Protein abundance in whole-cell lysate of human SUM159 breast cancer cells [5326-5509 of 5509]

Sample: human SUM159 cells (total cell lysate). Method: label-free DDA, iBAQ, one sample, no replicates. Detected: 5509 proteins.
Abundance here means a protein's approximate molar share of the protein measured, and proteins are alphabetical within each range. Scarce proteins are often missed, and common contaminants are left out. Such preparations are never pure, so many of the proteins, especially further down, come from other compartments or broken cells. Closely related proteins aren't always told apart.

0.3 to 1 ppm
* ATP-dependent translocase ABCB1 (ABCB1): annotated in: cell membrane and apical cell membrane
* A disintegrin and metalloproteinase with thrombospondin motifs 18 (ADAMTS18): annotated in: secreted and extracellular space
* Mitochondrial 10-formyltetrahydrofolate dehydrogenase (ALDH1L2): annotated in: mitochondrion
* Aldehyde dehydrogenase family 3 member B1 (ALDH3B1/ALDH3B2): annotated in: cell membrane
* Mineralization regulator ANKH (ANKH): annotated in: cell membrane
* Ankyrin repeat domain-containing protein 27 (ANKRD27): annotated in: early endosome and late endosome
* AP-4 complex subunit beta-1 (AP4B1): annotated in: Golgi
* AP-5 complex subunit zeta-1 (AP5Z1): annotated in: cytoplasm and nucleus
* Rho GTPase-activating protein 10 (ARHGAP10): annotated in: cytoplasm and perinuclear region
* Rho GTPase-activating protein 15 (ARHGAP15): annotated in: cytoplasm and membrane
* Rho GTPase-activating protein 30 (ARHGAP30): annotated in: cytoplasmic vesicle
* Rho guanine nucleotide exchange factor 28 (ARHGEF28): annotated in: cytoplasm and cell membrane
* AT-rich interactive domain-containing protein 2 (ARID2): annotated in: nucleus
* Autophagy-related protein 2 homolog B (ATG2B): annotated in: preautophagosomal structure membrane and lipid droplet
* Polyamine-transporting ATPase 13A3 (ATP13A3): annotated in: recycling endosome membrane and early endosome membrane
* V-type proton ATPase subunit C 2 (ATP6V1C2)
* Transcriptional regulator ATRX (ATRX): annotated in: nucleus and chromosome
* BRD4-interacting chromatin-remodeling complex-associated protein (BICRA): annotated in: nucleus
* Butyrophilin subfamily 2 member A1 (BTN2A1): annotated in: membrane
* Calmodulin-regulated spectrin-associated protein 1 (CAMSAP1): annotated in: cytoplasm and cytoskeleton
* Calmodulin-regulated spectrin-associated protein 2 (CAMSAP2): annotated in: cytoplasm and cytoskeleton
* Caspase recruitment domain-containing protein 10 (CARD10): annotated in: cytoplasm
* Caspase recruitment domain-containing protein 9 (CARD9): annotated in: cytoplasm
* Cas scaffolding protein family member 4 (CASS4): annotated in: cytoplasm and cytoskeleton
* Cyclin-T1 (CCNT1): annotated in: nucleus
* Myeloid cell surface antigen CD33 (CD33): annotated in: cell membrane and peroxisome
* Cyclin-dependent kinase 13 (CDK13): annotated in: nucleus
* Chondroitin sulfate glucuronyltransferase (CHPF2): annotated in: Golgi
* Cap-specific mRNA (nucleoside-2'-O-)-methyltransferase 2 (CMTR2): annotated in: nucleus and cytoplasm
* CCR4-NOT transcription complex subunit 4 (CNOT4): annotated in: cytoplasm and nucleus
* Consortin (CNST): annotated in: cell membrane and Golgi
* CBP80/20-dependent translation initiation factor (CTIF): annotated in: cytoplasm and perinuclear region
* CWF19-like protein 2 (CWF19L2)
* Cytochrome P450 2S1 (CYP2S1): annotated in: endoplasmic reticulum and microsome membrane
* Phospholipase DDHD1 (DDHD1): annotated in: cytoplasm
* Dedicator of cytokinesis protein 1 (DOCK1): annotated in: cytoplasm and membrane
* Dedicator of cytokinesis protein 6 (DOCK6): annotated in: cytoplasm and perinuclear region
* Dolichol kinase (DOLK): annotated in: endoplasmic reticulum
* Dihydropyrimidine dehydrogenase [NADP(+)] (DPYD): annotated in: cytoplasm
* Ribonuclease 3 (DROSHA): annotated in: nucleus and nucleolus
* Dermatan-sulfate epimerase (DSE): annotated in: endoplasmic reticulum and Golgi
* tRNA-uridine aminocarboxypropyltransferase 1 (DTWD1): annotated in: nucleus
* tRNA-dihydrouridine(16/17) synthase [NAD(P)(+)]-like (DUS1L): annotated in: cytoplasm and nucleus
* ER degradation-enhancing alpha-mannosidase-like protein 1 (EDEM1): annotated in: endoplasmic reticulum
* Endoplasmic reticulum lectin 1 (ERLEC1): annotated in: endoplasmic reticulum
* Exonuclease 3'-5' domain-containing protein 2 (EXD2): annotated in: mitochondrion and nucleus
* Protocadherin Fat 1 (FAT1): annotated in: cell membrane and nucleus
* Polyphosphoinositide phosphatase (FIG4): annotated in: endosome membrane
* Protein furry homolog (FRY): annotated in: cytoplasm and cytoskeleton
* Ferritin light chain (FTL): annotated in: cytoplasmic vesicle and autophagosome
* N-acetylgalactosamine-6-sulfatase (GALNS): annotated in: lysosome
* Glycerophosphocholine phosphodiesterase GPCPD1 (GPCPD1): annotated in: cytoplasm and cytosol
* G-protein-signaling modulator 1 (GPSM1): annotated in: cytoplasm and cytosol
* Protein Aster-A (GRAMD1A): annotated in: endoplasmic reticulum and cell membrane
* Inositol 1,4,5-trisphosphate-gated calcium channel ITPR2 (ITPR2): annotated in: endoplasmic reticulum and cytoplasmic vesicle
* Lysine-specific demethylase 2B (KDM2B): annotated in: nucleus and nucleolus
* Endoplasmic reticulum junction formation protein lunapark (LNPK): annotated in: endoplasmic reticulum
* Leucine-rich repeat-containing protein 14 (LRRC14): annotated in: cytoplasm
* Lysosomal-trafficking regulator (LYST): annotated in: cytoplasm
* Germinal-center associated nuclear protein (MCM3AP): annotated in: nucleus and nuclear pore complex
* E3 ubiquitin-protein ligase MIB1 (MIB1): annotated in: cytoplasm and cytoskeleton
* Protein MMS22-like (MMS22L): annotated in: nucleus and chromosome
* Phosphatidylinositol-3,5-bisphosphate 3-phosphatase MTMR14 (MTMR14): annotated in: cytoplasm
* Protein MTSS 1 (MTSS1): annotated in: cytoplasm and cytoskeleton
* Neurobeachin-like protein 2 (NBEAL2): annotated in: endoplasmic reticulum
* Putative neutrophil cytosol factor 1C (NCF1C/NCF1/NCF1B): annotated in: cytoplasm
* Nuclear receptor coactivator 4 (NCOA4): annotated in: cytoplasmic vesicle and autophagosome
* Neurofilament medium polypeptide (NEFM/NEFL): annotated in: cytoplasm and cytoskeleton
* Neuroepithelial cell-transforming gene 1 protein (NET1): annotated in: cytoplasm and nucleus
* Nischarin (NISCH): annotated in: cell membrane and cytoplasm
* NLR family member X1 (NLRX1): annotated in: mitochondrion
* NPC intracellular cholesterol transporter 1 (NPC1): annotated in: late endosome membrane and lysosome
* NAD-capped RNA hydrolase NUDT12 (NUDT12): annotated in: cytoplasm and peroxisome
* Dehydrodolichyl diphosphate synthase complex subunit NUS1 (NUS1): annotated in: endoplasmic reticulum
* Obscurin (OBSCN): annotated in: cytoplasm and myofibril
* Origin recognition complex subunit 1 (ORC1): annotated in: nucleus
* Oxysterol-binding protein-related protein 1 (OSBPL1A): annotated in: late endosome
* Oxysterol-binding protein-related protein 6 (OSBPL6): annotated in: cytoplasm and cytosol
* OTU domain-containing protein 7A (OTUD7A): annotated in: cytoplasm and nucleus
* Proton-activated chloride channel (PACC1): annotated in: cell membrane
* Protein mono-ADP-ribosyltransferase PARP9 (PARP9): annotated in: cytoplasm and cytosol
* Pre-B-cell leukemia transcription factor-interacting protein 1 (PBXIP1): annotated in: cytoplasm and cytoskeleton
* Pre-mRNA cleavage complex 2 protein Pcf11 (PCF11): annotated in: nucleus
* Pericentrin (PCNT): annotated in: cytoplasm and cytoskeleton
* Proprotein convertase subtilisin/kexin type 6 (PCSK6): annotated in: secreted and endoplasmic reticulum
* Peroxisomal membrane protein PEX13 (PEX13): annotated in: peroxisome
* PHD finger protein 1 (PHF1): annotated in: nucleus and cytoplasm
* Progesterone-induced-blocking factor 1 (PIBF1): annotated in: cytoplasm and cytoskeleton
* Phosphatidylinositol 4-phosphate 5-kinase type-1 gamma (PIP5K1C): annotated in: cell membrane and endomembrane system
* E3 ubiquitin-protein ligase Praja-2 (PJA2): annotated in: cytoplasm and cell membrane
* Cytosolic phospholipase A2 (PLA2G4A): annotated in: cytoplasm and Golgi
* Plexin-A1 (PLXNA1): annotated in: cell membrane
* Protein phosphatase 1 regulatory subunit 12C (PPP1R12C): annotated in: cytoplasm and cytoskeleton
* Protein phosphatase 1 regulatory subunit 3D (PPP1R3D)
* Exopolyphosphatase PRUNE1 (PRUNE1): annotated in: cytoplasm and nucleus
* Ras-related protein Rab-7L1 (RAB29): annotated in: cell membrane and cytoplasm
* Ras-related protein Rab-2B (RAB2B): annotated in: cell membrane and endoplasmic reticulum
* DNA endonuclease RBBP8 (RBBP8): annotated in: nucleus and chromosome
* Receptor-interacting serine/threonine-protein kinase 2 (RIPK2): annotated in: cytoplasm and cell membrane
* Zinc finger protein Rlf (RLF): annotated in: nucleus
* E3 ubiquitin-protein ligase RNF123 (RNF123): annotated in: cytoplasm
* E3 ubiquitin-protein ligase RNF31 (RNF31): annotated in: cytoplasm
* Ribonucleoside-diphosphate reductase subunit M2 B (RRM2B): annotated in: cytoplasm and nucleus
* Sacsin (SACS): annotated in: cytoplasm
* DNA-binding protein SATB (SATB2)
* Septin-6 (SEPTIN6): annotated in: cytoplasm and cytoskeleton
* Histone-lysine N-methyltransferase SETD1A (SETD1A): annotated in: nucleus and chromosome
* Probable helicase senataxin (SETX): annotated in: nucleus and nucleoplasm
* Signal-induced proliferation-associated protein 1 (SIPA1): annotated in: nucleus and cytoplasm
* snRNA-activating protein complex subunit 4 (SNAPC4): annotated in: nucleus
* Sp110 nuclear body protein (SP110): annotated in: nucleus
* Msx2-interacting protein (SPEN): annotated in: nucleus
* Syntaxin-17 (STX17): annotated in: endoplasmic reticulum and smooth endoplasmic reticulum membrane
* TGF-beta-activated kinase 1 and MAP3K7-binding protein 2 (TAB2): annotated in: membrane and endosome membrane
* TBC1 domain family member 4 (TBC1D4): annotated in: cytoplasm
* Tyrosyl-DNA phosphodiesterase 1 (TDP1): annotated in: nucleus and cytoplasm
* Tudor domain-containing protein 3 (TDRD3): annotated in: cytoplasm and nucleus
* Tudor domain-containing protein 7 (TDRD7): annotated in: cytoplasm
* Transforming growth factor beta receptor type 3 (TGFBR3): annotated in: cell membrane and secreted
* Transmembrane protein 135 (TMEM135): annotated in: mitochondrion and peroxisome
* Two pore channel protein 1 (TPCN1): annotated in: lysosome and endosome membrane
* Taperin (TPRN): annotated in: cell projection and stereocilium
* TPR and ankyrin repeat-containing protein 1 (TRANK1)
* Tetratricopeptide repeat protein 17 (TTC17): annotated in: cytoplasm and cell membrane
* Transcription termination factor 2 (TTF2): annotated in: cytoplasm and nucleus
* Gamma-tubulin complex component 6 (TUBGCP6): annotated in: cytoplasm and cytoskeleton
* Twinkle mtDNA helicase (TWNK): annotated in: mitochondrion
* Very low-density lipoprotein receptor (VLDLR): annotated in: cell membrane and membrane
* von Willebrand factor A domain-containing protein 5A (VWA5A)
* WD repeat- and FYVE domain-containing protein 4 (WDFY4): annotated in: early endosome and endoplasmic reticulum
* WD repeat-containing protein 7 (WDR7)
* Zinc finger and BTB domain-containing protein 21 (ZBTB21): annotated in: nucleus
* Probable ribonuclease ZC3H12D (ZC3H12D): annotated in: cytoplasm and p-body
* Zinc finger CCCH-type with G patch domain-containing protein (ZGPAT): annotated in: nucleus
* Zinc finger protein 281 (ZNF281): annotated in: nucleus
* E3 SUMO-protein ligase ZNF451 (ZNF451): annotated in: nucleus and pml body

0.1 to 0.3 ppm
* Tyrosine-protein kinase ABL1 (ABL1/ABL2): annotated in: cytoplasm and cytoskeleton
* Disintegrin and metalloproteinase domain-containing protein 15 (ADAM15): annotated in: endomembrane system and cell junction
* A-kinase anchor protein 12 (AKAP12): annotated in: cytoplasm and cell cortex
* Rho guanine nucleotide exchange factor 17 (ARHGEF17)
* AT-rich interactive domain-containing protein 1B (ARID1B): annotated in: nucleus
* AT-rich interactive domain-containing protein 3A (ARID3A/ARID3C): annotated in: nucleus and cytoplasm
* Probable phospholipid-transporting ATPase IIA (ATP9A): annotated in: early endosome membrane and recycling endosome membrane
* Serine/threonine-protein kinase B-raf (BRAF): annotated in: nucleus and cytoplasm
* Cell cycle progression protein 1 (CCPG1): annotated in: cytoplasmic granule membrane
* Centrosomal protein of 170 kDa protein B (CEP170B): annotated in: cytoplasm and cytoskeleton
* H(+)/Cl(-) exchange transporter 6 (CLCN6): annotated in: late endosome membrane
* Collagen alpha-2(IV) chain (COL4A2): annotated in: secreted and extracellular space
* Carnitine O-acetyltransferase (CRAT): annotated in: endoplasmic reticulum and peroxisome
* Diacylglycerol kinase delta (DGKD): annotated in: membrane and clathrin-coated pit
* Cytoplasmic dynein 2 heavy chain 1 (DYNC2H1): annotated in: cytoplasm and cytoskeleton
* Protein EFR3 homolog A (EFR3A): annotated in: cell membrane and cytoplasm
* DNA repair endonuclease XPF (ERCC4): annotated in: nucleus and chromosome
* Probable E3 ubiquitin-protein ligase HECTD4 (HECTD4): annotated in: membrane
* BLOC-2 complex member HPS5 (HPS5): annotated in: cytoplasm and cytosol
* Probable JmjC domain-containing histone demethylation protein 2C (JMJD1C): annotated in: nucleus
* Lymphocyte antigen 75 (LY75): annotated in: membrane
* Meiosis regulator and mRNA stability factor 1 (MARF1): annotated in: peroxisome
* Maestro heat-like repeat-containing protein family member 1 (MROH1): annotated in: lysosome
* Unconventional myosin-Va (MYO5A)
* Protein mono-ADP-ribosyltransferase PARP14 (PARP14): annotated in: nucleus and cytoplasm
* Myomegalin (PDE4DIP): annotated in: Golgi and cytoplasm
* Piezo-type mechanosensitive ion channel component 1 (PIEZO1): annotated in: endoplasmic reticulum and cell membrane
* Receptor-type tyrosine-protein phosphatase gamma (PTPRG): annotated in: membrane
* Ral GTPase-activating protein subunit alpha-1 (RALGAPA1): annotated in: cytoplasm and nucleus
* Ral GTPase-activating protein subunit alpha-2 (RALGAPA2): annotated in: cytoplasm
* Retinoblastoma-like protein 1 (RBL1): annotated in: nucleus
* Lysine-specific demethylase 9 (RSBN1): annotated in: nucleus
* Kidney mitochondrial carrier protein 1 (SLC25A30): annotated in: mitochondrion
* Long-chain fatty acid transport protein 2 (SLC27A2): annotated in: endoplasmic reticulum and peroxisome
* Nesprin-3 (SYNE3): annotated in: nucleus and rough endoplasmic reticulum
* Protein TANC2 (TANC2): annotated in: cell projection and dendritic spine
* Intermembrane lipid transfer protein VPS13A (VPS13A): annotated in: mitochondrion and endoplasmic reticulum
* Intermembrane lipid transfer protein VPS13B (VPS13B): annotated in: recycling endosome membrane and cytoplasmic vesicle
* Zinc finger FYVE domain-containing protein 26 (ZFYVE26): annotated in: cytoplasm and cytoskeleton
* Zinc finger protein 148 (ZNF148): annotated in: nucleus

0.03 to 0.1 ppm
* Centromere-associated protein E (CENPE): annotated in: chromosome and centromere
* Lysine-specific demethylase 4A (KDM4A): annotated in: nucleus
* MAP kinase-activating death domain protein (MADD): annotated in: cell membrane and cytoplasm
* Sodium-dependent phosphate transporter 2 (SLC20A2): annotated in: cell membrane and apical cell membrane
* Sortilin-related receptor (SORL1): annotated in: Golgi and endosome membrane
* Synaptotagmin-like protein 2 (SYTL2): annotated in: cytoplasm and cell membrane
* Intermembrane lipid transfer protein VPS13D (VPS13D)
* Zinc finger protein 318 (ZNF318): annotated in: nucleus